## Gallus gallus C20orf27, Calponin-homology (CH) domain-containing protein

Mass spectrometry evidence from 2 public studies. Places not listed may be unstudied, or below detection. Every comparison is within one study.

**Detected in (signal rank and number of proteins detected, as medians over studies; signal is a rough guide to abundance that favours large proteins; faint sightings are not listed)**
midbrain: #570 of 5800 (1 study)

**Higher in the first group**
day 15 vs day 1 of chondrogenic culture [chondrogenic micromass cultures from chicken embryonic limb bud chondroprogenitor cells]: 1.5-fold (n=3)
day 6 vs day 1 of chondrogenic culture [chondrogenic micromass cultures from chicken embryonic limb bud chondroprogenitor cells]: 2.4-fold (n=3)